## KRI1, KRI1 homolog in Chlorocebus sabaeus [A0A0D9R432]

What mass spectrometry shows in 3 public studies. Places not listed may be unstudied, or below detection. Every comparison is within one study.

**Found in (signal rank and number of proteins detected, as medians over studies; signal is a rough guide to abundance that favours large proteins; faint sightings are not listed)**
Vero E6 cells (Chlorocebus sabaeus with Severe acute respiratory syndrome coronavirus 2); no. 2100 of 5200 (2 studies, 1400 to 2900)
Vero E6 cells; no. 2100 of 5100 (2 studies, 1100 to 3200)
COS-7 cells; no. 4000 of 7900 (1 study)